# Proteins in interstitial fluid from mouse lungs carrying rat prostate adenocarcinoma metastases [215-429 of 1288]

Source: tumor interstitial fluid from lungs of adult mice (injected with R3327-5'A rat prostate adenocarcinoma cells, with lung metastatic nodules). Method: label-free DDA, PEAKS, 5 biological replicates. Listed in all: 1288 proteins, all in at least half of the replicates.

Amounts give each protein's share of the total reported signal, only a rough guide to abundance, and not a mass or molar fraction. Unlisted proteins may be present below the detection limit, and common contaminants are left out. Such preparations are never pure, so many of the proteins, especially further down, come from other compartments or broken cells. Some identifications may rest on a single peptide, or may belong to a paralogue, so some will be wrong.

gene,protein name,amount (ppm),usual location
Psma7,Proteasome subunit alpha type-7,190,cytoplasm and nucleus
Acadvl,"Very long-chain specific acyl-CoA dehydrogenase, mitochondrial",190,mitochondrion
Eml2,Echinoderm microtubule-associated protein-like 2,190,cytoplasm and cytoskeleton
Fah,Fumarylacetoacetase,190,
G6pdx,Glucose-6-phosphate 1-dehydrogenase X,190,cytoplasm and cytosol
Capzb,F-actin-capping protein subunit beta,180,cytoplasm and cytoskeleton
Ywhag,14-3-3 protein gamma,180,cytoplasm and cytosol
Atp6v1b2,"V-type proton ATPase subunit B, brain isoform",180,apical cell membrane and melanosome
Crip2,Cysteine-rich protein 2,180,
Cbr1,Carbonyl reductase [NADPH] 1,180,cytoplasm
Arpc4,Actin-related protein 2/3 complex subunit 4,180,cytoplasm and cytoskeleton
Ehd4,EH domain-containing protein 4,180,early endosome membrane and recycling endosome membrane
Fermt2,Fermitin family homolog 2,180,cytoplasm and cell cortex
Spr,Sepiapterin reductase,180,cytoplasm
Ckm,Creatine kinase M-type,170,cytoplasm
Calr,Calreticulin,170,endoplasmic reticulum and cytoplasm
Mtpn,Myotrophin,170,cytoplasm and nucleus
Capza2,F-actin-capping protein subunit alpha-2,170,
Cct8,T-complex protein 1 subunit theta,170,cytoplasm and cytoskeleton
Mfap4,Microfibril-associated glycoprotein 4,170,secreted and extracellular space
Capg,Macrophage-capping protein,170,nucleus and cytoplasm
Rac1,Ras-related C3 botulinum toxin substrate 1,170,cell membrane and melanosome
Psma6,Proteasome subunit alpha type-6,170,cytoplasm and nucleus
Lap3,Cytosol aminopeptidase,170,cytoplasm
Pygb,"Glycogen phosphorylase, brain form",170,
Cltc,Clathrin heavy chain 1,170,cytoplasmic vesicle membrane and membrane
Dars1,"Aspartate--tRNA ligase, cytoplasmic",170,cytoplasm
Cct2,T-complex protein 1 subunit beta,170,cytoplasm
Aox3,Aldehyde oxidase 3,170,cytoplasm
Tubb6,Tubulin beta-6 chain,160,cytoplasm and cytoskeleton
C8g,Complement component C8 gamma chain,160,secreted and target cell membrane
Arhgap1,Rho GTPase-activating protein 1,160,cytoplasm
Tpm3,Tropomyosin alpha-3 chain,160,cytoplasm and cytoskeleton
Serpina3n,Serine protease inhibitor A3N,160,secreted
Vwa5a,von Willebrand factor A domain-containing protein 5A,160,
S100a6,Protein S100-A6,160,nucleus and cytoplasm
Aco1,Cytoplasmic aconitate hydratase,160,cytoplasm and cytosol
Arpc1b,Actin-related protein 2/3 complex subunit 1B,160,cytoplasm and cytoskeleton
Septin2,Septin-2,160,cytoplasm and cytoskeleton
Itih3,Inter-alpha-trypsin inhibitor heavy chain H3,160,secreted
Psma4,Proteasome subunit alpha type-4,160,cytoplasm and nucleus
P4hb,Protein disulfide-isomerase,160,endoplasmic reticulum and melanosome
Cfi,Complement factor I,150,secreted and extracellular space
Serping1,Plasma protease C1 inhibitor,150,secreted
Vim,Vimentin,150,cytoplasm and cytoskeleton
Clu,Clusterin,150,secreted and nucleus
Fabp4,"Fatty acid-binding protein, adipocyte",150,cytoplasm and nucleus
Arpc2,Actin-related protein 2/3 complex subunit 2,150,cytoplasm and cytoskeleton
S100a9,Protein S100-A9,150,secreted and cytoplasm
Myh14,Myosin-14,140,
Dpp3,Dipeptidyl peptidase 3,140,cytoplasm and cytosol
Acat2,"Acetyl-CoA acetyltransferase, cytosolic",140,cytoplasm and cytosol
Cand1,Cullin-associated NEDD8-dissociated protein 1,140,cytoplasm and nucleus
Pgls,6-phosphogluconolactonase,140,cytoplasm
Tuba1a,Tubulin alpha-1A chain,140,cytoplasm and cytoskeleton
Alad,Delta-aminolevulinic acid dehydratase,140,cytoplasm and cytosol
Ptges3,Prostaglandin E synthase 3,140,cytoplasm
Gsr,"Glutathione reductase, mitochondrial",140,mitochondrion and cytoplasm
Myl12b,Myosin regulatory light chain 12B,140,
Serpind1,Heparin cofactor 2,140,
Cct4,T-complex protein 1 subunit delta,140,cytoplasm and melanosome
Cmpk1,UMP-CMP kinase,140,nucleus and cytoplasm
Niban2,Protein Niban 2,140,cytoplasm and cytosol
Psmb4,Proteasome subunit beta type-4,140,cytoplasm and nucleus
Tcp1,T-complex protein 1 subunit alpha,140,cytoplasm and cytosol
Apoe,Apolipoprotein E,140,secreted and extracellular space
Vtn,Vitronectin,140,secreted and extracellular space
Cct7,T-complex protein 1 subunit eta,130,cytoplasm
Hnrnpk,Heterogeneous nuclear ribonucleoprotein K,130,cytoplasm and nucleus
Ubc,Polyubiquitin-C,130,cytoplasm and nucleus
Myh11,Myosin-11,130,melanosome and cytoplasm
Pon1,Serum paraoxonase/arylesterase 1,130,secreted and extracellular space
Aldh1a2,Retinal dehydrogenase 2,130,cytoplasm
Abhd14b,Putative protein-lysine deacylase ABHD14B,130,cytoplasm and nucleus
Cct6a,T-complex protein 1 subunit zeta,130,cytoplasm
Eef1d,Elongation factor 1-delta,130,nucleus
Cct5,T-complex protein 1 subunit epsilon,130,cytoplasm and cytoskeleton
Ube2l3,Ubiquitin-conjugating enzyme E2 L3,130,nucleus and cytoplasm
Tpm4,Tropomyosin alpha-4 chain,130,cytoplasm and cytoskeleton
Sars1,"Serine--tRNA ligase, cytoplasmic",130,cytoplasm and nucleus
Anxa2,Annexin A2,120,secreted and extracellular space
Ambp,Protein AMBP,120,secreted and endoplasmic reticulum
Mif,Macrophage migration inhibitory factor,120,secreted and cytoplasm
Ak1,Adenylate kinase isoenzyme 1,120,cytoplasm
Psmb1,Proteasome subunit beta type-1,120,cytoplasm and nucleus
Dnpep,Aspartyl aminopeptidase,120,cytoplasm
Kif5b,Kinesin-1 heavy chain,120,cytoplasm and cytoskeleton
Serpina1d,Alpha-1-antitrypsin 1-4,120,secreted
Serpinb1a,Leukocyte elastase inhibitor A,120,secreted and cytoplasm
Septin7,Septin-7,110,cytoplasm and chromosome
Ehd1,EH domain-containing protein 1,110,recycling endosome membrane and early endosome membrane
Hmgb1,High mobility group protein B1,110,nucleus and cytoplasm
Psma2,Proteasome subunit alpha type-2,110,cytoplasm and nucleus
Rpsa,Small ribosomal subunit protein uS2,110,cell membrane and cytoplasm
Txnrd1,"Thioredoxin reductase 1, cytoplasmic",110,cytoplasm
Orm1,Alpha-1-acid glycoprotein 1,110,secreted
Rack1,Small ribosomal subunit protein RACK1,110,cell membrane and cytoplasm
Serpina6,Corticosteroid-binding globulin,110,secreted
Cotl1,Coactosin-like protein,110,cytoplasm and cytoskeleton
Impa1,Inositol monophosphatase 1,110,cytoplasm
Gpld1,Phosphatidylinositol-glycan-specific phospholipase D,110,secreted
Apcs,Serum amyloid P-component,110,secreted
Dpysl3,Dihydropyrimidinase-related protein 3,110,cytoplasm and cell projection
Sord,Sorbitol dehydrogenase,110,mitochondrion and cell projection
Cfl2,Cofilin-2,110,nucleus and cytoplasm
Gimap4,GTPase IMAP family member 4,110,cytoplasm and cytosol
Mtap,S-methyl-5'-thioadenosine phosphorylase,110,cytoplasm and nucleus
Otub1,Ubiquitin thioesterase OTUB1,110,cytoplasm
Eno3,Beta-enolase,110,cytoplasm
Rsu1,Ras suppressor protein 1,100,
Snx2,Sorting nexin-2,100,early endosome membrane and cell projection
Npepps,Puromycin-sensitive aminopeptidase,100,cytoplasm and cytosol
S100a8,Protein S100-A8,100,secreted and cytoplasm
Fbp2,"Fructose-1,6-bisphosphatase isozyme 2",100,cell junction and cytoplasm
Capns1,Calpain small subunit 1,100,cytoplasm and cell membrane
Ncl,Nucleolin,100,nucleus and nucleolus
Psma3,Proteasome subunit alpha type-3,100,cytoplasm and nucleus
Ptgr1,Prostaglandin reductase 1,100,cytoplasm
Coro1b,Coronin-1B,99,cytoplasm and cytoskeleton
Tmsb4x,Thymosin beta-4,99,cytoplasm and cytoskeleton
Pafah1b1,Platelet-activating factor acetylhydrolase IB subunit beta,99,cytoplasm and cytoskeleton
Actn4,Alpha-actinin-4,98,nucleus and cytoplasm
Ppa1,Inorganic pyrophosphatase,97,cytoplasm
Mapk3,Mitogen-activated protein kinase 3,97,cytoplasm and nucleus
Qsox1,Sulfhydryl oxidase 1,96,Golgi and secreted
Rbp4,Retinol-binding protein 4,95,secreted
Psmd2,26S proteasome non-ATPase regulatory subunit 2,94,
Eef1b,Elongation factor 1-beta,93,
Aldh1a7,"Aldehyde dehydrogenase, cytosolic 1",93,cytoplasm
Ube2n,Ubiquitin-conjugating enzyme E2 N,93,nucleus and cytoplasm
Gclc,Glutamate--cysteine ligase catalytic subunit,93,
Aprt,Adenine phosphoribosyltransferase,92,cytoplasm
Paics,Bifunctional phosphoribosylaminoimidazole carboxylase/phosphoribosylaminoimidazole succinocarboxamide synthetase,91,
Gars1,Glycine--tRNA ligase,91,cytoplasm and mitochondrion
Psmb6,Proteasome subunit beta type-6,90,cytoplasm and nucleus
Nap1l4,Nucleosome assembly protein 1-like 4,89,nucleus and cytoplasm
Psmd1,26S proteasome non-ATPase regulatory subunit 1,89,
Rps3,Small ribosomal subunit protein uS3,89,cytoplasm and nucleus
Psmc6,26S proteasome regulatory subunit 10B,89,cytoplasm and nucleus
Eprs1,Bifunctional glutamate/proline--tRNA ligase,88,cytoplasm and cytosol
Vars1,Valine--tRNA ligase,88,
Adsl,Adenylosuccinate lyase,87,
Gstt3,Glutathione S-transferase theta-3,87,cytoplasm
Rbp1,Retinol-binding protein 1,87,cytoplasm and lipid droplet
Ipo5,Importin-5,86,cytoplasm and nucleus
Gda,Guanine deaminase,86,
Twf1,Twinfilin-1,86,cytoplasm and cytoskeleton
Sod3,Extracellular superoxide dismutase [Cu-Zn],86,secreted and extracellular space
Tgm2,Protein-glutamine gamma-glutamyltransferase 2,86,cytoplasm and cytosol
H2-Q10,"H-2 class I histocompatibility antigen, Q10 alpha chain",85,membrane
Aldh1l1,Cytosolic 10-formyltetrahydrofolate dehydrogenase,85,cytoplasm and cytosol
Fdps,Farnesyl pyrophosphate synthase,85,cytoplasm
Txndc17,Thioredoxin domain-containing protein 17,85,cytoplasm
Psmb3,Proteasome subunit beta type-3,85,cytoplasm and nucleus
Blvra,Biliverdin reductase A,85,cytoplasm and cytosol
Fkbp4,Peptidyl-prolyl cis-trans isomerase FKBP4,83,cytoplasm and cytosol
Lyz2,Lysozyme C-2,83,secreted
Cryab,Alpha-crystallin B chain,82,cytoplasm and cytosol
Lum,Lumican,82,secreted and extracellular space
Abracl,Costars family protein ABRACL,81,
Coro1a,Coronin-1A,79,cytoplasm and cytoskeleton
F12,Coagulation factor XII,79,secreted
Aldh7a1,Alpha-aminoadipic semialdehyde dehydrogenase,79,cytoplasm and cytosol
Nme1,Nucleoside diphosphate kinase A,78,cytoplasm and nucleus
Map4,Microtubule-associated protein 4,78,cytoplasm and cytoskeleton
Hprt1,Hypoxanthine-guanine phosphoribosyltransferase,78,cytoplasm
Rhoa,Transforming protein RhoA,78,cell membrane and cytoplasm
Ilk,Scaffold protein ILK,78,cell junction and focal adhesion
Pafah1b2,Platelet-activating factor acetylhydrolase IB subunit alpha2,78,cytoplasm
Rab1a,Ras-related protein Rab-1A,77,Golgi and endoplasmic reticulum
Isyna1,Inositol-3-phosphate synthase 1,77,cytoplasm
Dctn2,Dynactin subunit 2,77,cytoplasm and cytoskeleton
Arpc5,Actin-related protein 2/3 complex subunit 5,77,cytoplasm and cytoskeleton
Psmc5,26S proteasome regulatory subunit 8,77,cytoplasm and nucleus
Adss2,Adenylosuccinate synthetase isozyme 2,76,cytoplasm and mitochondrion
Psmd11,26S proteasome non-ATPase regulatory subunit 11,75,
Mylk,"Myosin light chain kinase, smooth muscle",72,cytoplasm and cell projection
Gbp2,Guanylate-binding protein 2,72,cytoplasmic vesicle membrane and Golgi
Arpc3,Actin-related protein 2/3 complex subunit 3,72,cytoplasm and cytoskeleton
Uap1l1,UDP-N-acetylhexosamine pyrophosphorylase-like protein 1,71,
Set,Protein SET,71,cytoplasm and cytosol
Pfkl,"ATP-dependent 6-phosphofructokinase, liver type",71,cytoplasm
Aldh9a1,4-trimethylaminobutyraldehyde dehydrogenase,71,cytoplasm and cytosol
Clic3,Chloride intracellular channel protein 3,70,nucleus and membrane
Psmb2,Proteasome subunit beta type-2,70,cytoplasm and nucleus
Apeh,Acylamino-acid-releasing enzyme,69,cytoplasm
Psmc2,26S proteasome regulatory subunit 7,68,cytoplasm
Ptpa,Serine/threonine-protein phosphatase 2A activator,67,cytoplasm and nucleus
Asap2,"Arf-GAP with SH3 domain, ANK repeat and PH domain-containing protein 2",65,cytoplasm and Golgi
Myh10,Myosin-10,65,cell projection and lamellipodium
Cyp2f2,Cytochrome P450 2F2,64,endoplasmic reticulum and microsome membrane
Cryl1,Lambda-crystallin homolog,63,cytoplasm
Zyx,Zyxin,63,cytoplasm and cytoskeleton
Arrb1,Beta-arrestin-1,63,cytoplasm and nucleus
Snx5,Sorting nexin-5,63,endosome and early endosome
Ttc38,Tetratricopeptide repeat protein 38,63,
Blmh,Bleomycin hydrolase,62,cytoplasm and cytoplasmic granule
Cbr3,Carbonyl reductase [NADPH] 3,62,cytoplasm
Serpinf1,Pigment epithelium-derived factor,62,secreted and melanosome
Pcbp1,Poly(rC)-binding protein 1,61,nucleus and cytoplasm
Txnl1,Thioredoxin-like protein 1,61,cytoplasm and nucleus
Chi3l1,Chitinase-3-like protein 1,61,secreted and extracellular space
Dync1i2,Cytoplasmic dynein 1 intermediate chain 2,60,cytoplasm and cytoskeleton
Gucy1b1,Guanylate cyclase soluble subunit beta-1,60,cytoplasm
Psmd6,26S proteasome non-ATPase regulatory subunit 6,60,
Pdxk,Pyridoxal kinase,59,cytoplasm and cytosol
Septin11,Septin-11,59,cytoplasm and cytoskeleton
Anp32a,Acidic leucine-rich nuclear phosphoprotein 32 family member A,59,nucleus and cytoplasm
Psmb9,Proteasome subunit beta type-9,58,cytoplasm and nucleus
Copa,Coatomer subunit alpha,58,cytoplasm and Golgi
Rnpep,Aminopeptidase B,58,secreted
Nutf2,Nuclear transport factor 2,58,cytoplasm and cytosol
Sftpb,Pulmonary surfactant-associated protein B,57,secreted and extracellular space
Akr1b8,Aldose reductase-related protein 2,57,cytoplasm
Rab7a,Ras-related protein Rab-7a,56,cytoplasmic vesicle and phagosome membrane